**Agrobacterium tumefaciens At564A proteome: Nicotiana benthamiana leaf extract versus agroinfiltration medium**

The C58-derived Agrobacterium tumefaciens strain At564A carries a Ti-plasmid-based vector for trastuzumab production in Nicotiana benthamiana. Cells were held for 24 h in the dark either in agroinfiltration medium alone or in leaf extract, which is the supernatant of N. benthamiana leaf segments soaked for 48 h in that medium. Leaf extract was tested as a cheaper alternative to acetosyringone for inducing bacterial virulence.

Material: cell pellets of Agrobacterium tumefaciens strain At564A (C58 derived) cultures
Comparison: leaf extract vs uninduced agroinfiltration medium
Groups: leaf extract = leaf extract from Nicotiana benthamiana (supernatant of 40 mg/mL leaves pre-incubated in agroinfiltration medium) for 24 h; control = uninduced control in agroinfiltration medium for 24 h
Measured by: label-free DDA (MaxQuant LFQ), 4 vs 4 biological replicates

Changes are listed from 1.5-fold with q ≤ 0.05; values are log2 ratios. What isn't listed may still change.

Of 2315 proteins compared, 117 were higher and 29 lower in “leaf extract” than in “control”.

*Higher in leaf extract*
aceA – Isocitrate lyase [A9CK53]; +8.2, q=0.0001
Atu3504 – ABC transporter, substrate binding protein (Sulfate) [Q7CSM6]; +5.7, q=0.007
norD – Nitric oxide reductase NorD protein [A9CGJ7]; +5.3, q=0.0007
Atu3684 – Siderophore biosynthesis protein [A9CFJ2]; +4.9, q=0.0009
Atu3670 – Siderophore biosynthesis protein [Q7CT15]; +4.8, q=6e-05
Atu3675 – Peptide synthetase, siderophore biosynthesis protein [A9CFI7]; +4.5, q=9e-05
nirK – Copper-containing nitrite reductase [Q7CUT2]; +4.2, q=3e-09
Atu4400 – Ferrienterobactin-like protein [A9CGK7]; +4.1, q=1e-05
Atu0606 – Uncharacterized protein [Q7D143]; +4.1, q=3e-05
Atu3147 – Oxidoreductase [A9CER3]; +3.8, q=0.002
Atu4397 – Protease [A9CGK4]; +3.6, q=0.005
Atu4403 – ABC transporter, nucleotide binding/ATPase protein (Anion) [A9CGL0]; +3.6, q=3e-05
norC – Nitric oxide reductase, cytochrome c-containing subunit [Q7CUT9]; +3.3, q=2e-06
norQ – Nitric oxide reductase NorQ protein [Q7CUT7]; +3.1, q=7e-08
smoF – Sulfoquinovosyl glycerol-binding protein SmoF [A9CEY9]; +3.1, q=0.02
Atu3683 – Peptide synthetase, siderophore biosynthesis protein [Q7CT27]; +3.1, q=6e-06
emrA – Multidrug resistance efflux pump [Q7CV21]; +3.0, q=0.002
Atu4401 – ABC transporter substrate-binding protein [A9CGK8]; +2.5, q=5e-07
panD – Aspartate 1-decarboxylase [Q8U9Q9]; +2.3, q=0.0003
Atu4383 – Short-chain dehydrogenase [A9CGJ4]; +2.2, q=0.003
Atu3678 – Putative siderophore biosynthesis protein [Q7CT22]; +2.2, q=0.0001
Atu1060 – Two component response regulator [Q7D021]; +2.1, q=0.03
Atu3673 – Siderophore biosynthesis protein [Q7CT18]; +2.0, q=9e-06
Atu1468 – YncI copper-binding domain-containing protein [A9CJ17]; +2.0, q=5e-06
Atu3682 – Non-ribosomal peptide synthetase, siderophore biosynthesis protein [A9CFJ1]; +2.0, q=8e-06
Atu4394 – 3-octaprenyl-4-hydroxybenzoate carboxy-lyase [A9CGK2]; +1.9, q=0.02
Atu3677 – Polyketide synthase, siderophore biosynthesis protein [A9CFI9]; +1.9, q=6e-06
Atu4736 – Methyl-accepting chemotaxis protein [Q7CVQ6]; +1.8, q=0.0001
Atu0373 – Methyl-accepting chemotaxis protein [Q7D1L0]; +1.8, q=0.03
nah – Salicylate hydroxylase [A9CIX0]; +1.6, q=3e-05
Atu3672 – Polyketide synthase, siderophore biosynthesis protein [A9CFI6]; +1.6, q=2e-05
Atu3681 – Polyketide synthetase, siderophore biosynthesis protein [Q7CT25]; +1.6, q=5e-06
smoC – Sulfoquinovose monooxygenase [A9CEY7]; +1.6, q=0.001
Atu2283 – Pseudoazurin [Q8U549]; +1.6, q=4e-06
adh – NADP-dependent alcohol dehydrogenase [Q7CY20]; +1.6, q=6e-06
Atu3676 – Putative siderophore biosynthesis protein [A9CFI8]; +1.6, q=9e-05
tonB – TonB protein [A9CKM8]; +1.6, q=0.02
Atu2287 – Outer membrane heme receptor [A9CI28]; +1.6, q=4e-05
Atu2454 – Iron-chelator utilization protein [A9CHT8]; +1.5, q=0.0001
mmsA – Methylmalonate-semialdehyde dehydrogenase [A9CKK4]; +1.5, q=3e-05
prxC – Non-heme chloroperoxidase [A9CLQ9]; +1.4, q=0.004
Atu0827 – Type II toxin-antitoxin system ParD family antitoxin [A9CJU6]; +1.4, q=0.01
Atu4168 – DUF883 domain-containing protein [Q7CU84]; +1.3, q=4e-05
attM – N-acyl homoserine lactonase AttM [Q7D3U0]; +1.3, q=0.0001
Atu3671 – Siderophore biosynthesis protein [A9CFI5]; +1.3, q=0.0004
Atu1654 – Nitroreductase [Q7CYT0]; +1.3, q=0.02
Atu0288 – Imelysin-like domain-containing protein [Q7D1S0]; +1.2, q=5e-06
Atu2193 – DUF2188 domain-containing protein [Q7CXN1]; +1.2, q=0.0004
dacF – Penicillin-binding protein dacf [Q7CSY9]; +1.2, q=0.003
Atu3191 – Outer membrane protein [A9CEU3]; +1.2, q=0.0001
Atu3861 – Acyl-CoA hydrolase [Q7CTH0]; +1.2, q=0.02
Atu0983 – Carboxymuconolactone decarboxylase-like domain-containing protein [Q7D077]; +1.1, q=6e-05
Atu0250 – Hemoglobin [Q7D1V0]; +1.1, q=0.01
Atu2787 – DUF1737 domain-containing protein [Q8UBR3]; +1.1, q=0.01
Atu2473 – ABC transporter, substrate binding protein [A9CHS7]; +1.1, q=0.002
frcA – ABC transporter, nucleotide binding/ATPase protein (Sugar) [A9CKR5]; +1.1, q=0.0003
aldA – Aldehyde dehydrogenase [Q7CXK8]; +1.1, q=0.002
hmuT – ABC transporter, substrate binding protein (Hemin) [Q7CX03]; +1.1, q=9e-05
fixP – Cbb3-type cytochrome c oxidase subunit [A9CIY8]; +1.0, q=0.0001
adhP – Alcohol dehydrogenase [A9CK47]; +1.0, q=0.0007
Atu0492 – Alkyl hydroperoxide reductase AhpD [Q7D1C9]; +1.0, q=0.0001
exbB – Biopolymer transport protein [Q7D226]; +1.0, q=0.002
frcC – ABC transporter, membrane spanning protein (Sugar) [A9CKR6]; +1.0, q=0.006
Atu2380 – Globin [Q7CX73]; +1.0, q=0.002
dps – DNA protection during starvation protein [Q8UCK6]; +1.0, q=0.003
Atu3392 – Methyltransferase [A9CF50]; +1.0, q=0.007
Atu0820 – ABC transporter, substrate binding protein (Sulfate) [A9CJV0]; +1.0, q=0.04
Atu3546 – DUF945 domain-containing protein [A9CFD4]; +1.0, q=0.0008
mscL – Large-conductance mechanosensitive channel [Q8UHY0]; +1.0, q=0.003
ubiH – 2-octaprenyl-6-methoxyphenol hydroxylase [A9CIM2]; +0.9, q=0.002
modA – ABC transporter, substrate binding protein (Molybdate) [Q7CWS2]; +0.9, q=0.0003
frcB – ABC transporter, substrate binding protein (Sugar) [A9CKR7]; +0.9, q=8e-05
hemN – Coproporphyrinogen-III oxidase [A9CIV7]; +0.9, q=0.0004
ccmE – Cytochrome c-type biogenesis protein CcmE [Q8UGR1]; +0.9, q=0.01
hemO – Heme oxygenase [Q7CWX1]; +0.9, q=0.005
fbpA – ABC transporter, substrate binding protein (Iron) [A9CKB1]; +0.9, q=0.0006
dskA – DnaK suppressor protein [Q8UGY0]; +0.9, q=0.003
flaA – Flagellin [Q7D187]; +0.9, q=0.006
Atu2462 – Heme utilization cystosolic carrier protein HutX [Q7CX01]; +0.9, q=0.02
fbcF – Ubiquinol-cytochrome c reductase iron-sulfur subunit [Q7CXJ6]; +0.8, q=0.003
cydC – ABC transporter, nucleotide binding/ATPase protein [A9CG19]; +0.8, q=0.003
Atu4667 – ABC transporter, nucleotide binding/ATPase protein [Q7CVJ5]; +0.8, q=0.01
Atu3390 – ABC transporter, substrate binding protein (Iron) [A9CF48]; +0.8, q=0.006
Atu1820 – MIP18 family-like domain-containing protein [Q7CYG5]; +0.8, q=0.007
Atu0066 – Putative kinase [A9CKR4]; +0.8, q=0.02
fixO – Cytochrome C oxidase, FixO chain [A9CIY7]; +0.7, q=0.0007
Atu4666 – HlyD family secretion protein [A9CGZ1]; +0.7, q=0.003
Atu0046 – DUF1402 family protein [A9CKS2]; +0.7, q=0.007
cydD – ABC transporter, nucleotide binding/ATPase protein [Q7CU16]; +0.7, q=0.008
Atu2461 – ABM domain-containing protein [A9CHT4]; +0.7, q=0.02
serA – D-3-phosphoglycerate dehydrogenase [A9CFK0]; +0.7, q=7e-05
flaD – Flagellin [Q7D179]; +0.7, q=0.02
flaB – Flagellin [Q7D188]; +0.7, q=0.0009
fla – Flagellin [Q7D189]; +0.7, q=0.0009
Atu2469 – C4-dicarboxylate ABC transporter substrate-binding protein [A9CHT0]; +0.7, q=0.03
bioA – Adenosylmethionine-8-amino-7-oxononanoate aminotransferase [A9CF07]; +0.7, q=0.006
tatA – Sec-independent protein translocase protein TatA [Q8UEP9]; +0.7, q=0.03
Atu2284 – DUF2333 domain-containing protein [A9CI31]; +0.6, q=0.0009
Atu3687 – TonB-dependent receptor [Q7CT31]; +0.6, q=0.003
Atu2630 – DUF2867 domain-containing protein [A9CHK5]; +0.6, q=0.04
Atu1700 – Lipoprotein [Q7CYQ3]; +0.6, q=0.02
smoB – 6-dehydroglucose reductase [A9CEY6]; +0.6, q=0.03
Atu3752 – DUF465 domain-containing protein [Q8U9H6]; +0.6, q=0.04
Atu0904 – Universal stress protein [A9CJR6]; +0.6, q=0.04
mcpG – Chemotaxis methyl-accepting protein [Q7D0T0]; +0.6, q=0.03
napB – Periplasmic nitrate reductase, electron transfer subunit [A9CGL5]; +0.6, q=0.04

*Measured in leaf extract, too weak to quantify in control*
Atu5547 – Metallo-beta-lactamase superfamily protein [A9CL20]; 4/4 replicates
Atu4399 – Uncharacterized protein [A9CGK6]; 4/4 replicates
Atu4396 – SCP2 domain-containing protein [A9CGK3]; 4/4 replicates
Atu4398 – Ubiquinone biosynthesis protein UbiV [A9CGK5]; 4/4 replicates
ubiX – Flavin prenyltransferase UbiX [A9CGK1]; 4/4 replicates
nirV – Nitrite reductase, NirV [A9CGJ3]; 4/4 replicates
Atu4638 – Two component response regulator [A9CGX7]; 4/4 replicates
Atu0883 – Cobalt transporter [A9CJS7]; 4/4 replicates
Atu3679 – Putative siderophore biosynthesis protein [A9CFJ0]; 4/4 replicates
Atu4402 – ABC transporter, membrane spanning protein (Anion) [A9CGK9]; 4/4 replicates
Atu3151 – ABC transporter, substrate binding protein (Sugar) [A9CER5]; 4/4 replicates

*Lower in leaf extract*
afuA – ABC transporter, substrate binding protein (Iron) [Q7CVV2]; -2.7, q=0.003
phrA – Deoxyribodipyrimidine photo-lyase [A9CJC9]; -2.5, q=0.02
mntH – Divalent metal cation transporter MntH [Q8UEM1]; -1.8, q=0.001
Atu4447 – ABC transporter, substrate binding protein (Sorbitol) [Q7CUZ5]; -1.8, q=0.009
nadA – Quinolinate synthase [Q8U8J3]; -1.7, q=0.007
exoL – Succinoglycan biosynthesis protein [A9CG03]; -1.7, q=0.0009
miaB – tRNA-2-methylthio-N(6)-dimethylallyladenosine synthase [Q7D1M2]; -1.5, q=0.02
ina – Ice nucleation-like protein [Q7CTS1]; -1.3, q=0.02
Atu4740 – Zinc-binding dehydrogenase [Q7CVQ9]; -1.3, q=2e-05
Atu3165 – ABC transporter, substrate binding protein (Sorbitol/mannitol) [Q7CRS2]; -1.2, q=0.001
nifR – tRNA-dihydrouridine synthase [A9CJ25]; -1.2, q=0.02
acpS – Holo-[acyl-carrier-protein] synthase [Q8UGK4]; -1.0, q=0.04
Atu3164 – Galactitol 2-dehydrogenase [A9CES4]; -1.0, q=0.03
Atu8044 – DUF551 domain-containing protein [A8WFH8]; -0.9, q=0.04
Atu4876 – Putative oxidoreductase [A9CHA0]; -0.9, q=0.03
Atu1136 – Reductase [A9CJG2]; -0.9, q=0.009
sitA – ABC transporter, substrate binding protein (Iron) [Q7CV16]; -0.9, q=0.02
sitB – ABC transporter, nucleotide binding/ATPase protein (Iron) [Q7CV15]; -0.8, q=0.009
hspL – Small heat shock protein [A9CFS9]; -0.8, q=0.02
exoW – Succinoglycan biosynthesis protein [Q7CTZ2]; -0.8, q=0.007
cysI – Sulfite reductase (NADPH) hemoprotein beta-component [A9CJ21]; -0.8, q=0.03
thuA – Trehalose utilization-related protein [A9CF14]; -0.8, q=0.007
Atu1615 – L,D-TPase catalytic domain-containing protein [A9CIV1]; -0.7, q=0.004
htpX – Protease HtpX homolog [Q8UBM5]; -0.7, q=0.03
Atu4523 – ABC transporter, membrane spanning protein (Oligopeptide) [Q7CV62]; -0.7, q=0.008
Atu1203 – HMA domain-containing protein [A9CJD6]; -0.7, q=0.02
dctA – C4-dicarboxylate transport protein [P58734]; -0.6, q=0.02
pxpA1 – 5-oxoprolinase subunit A 1 [Q8U920]; -0.6, q=0.007

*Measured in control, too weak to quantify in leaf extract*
kdpB – Potassium-transporting ATPase ATP-binding subunit [Q8U9D9]; 4/4 replicates

Isocitrate lyase (AceA), which opens the glyoxylate shunt, rises most strongly. Enzymes of a siderophore biosynthesis cluster (Atu3670–Atu3684) and the denitrification enzymes NirK, NirV and NorC/D/Q also increase, suggesting iron limitation and lower oxygen in the presence of leaf material. A neighbouring set of genes, including the ubiquinone biosynthesis proteins UbiV and UbiX and a predicted anion ABC transporter (Atu4400–Atu4403), is raised or detected only with leaf extract.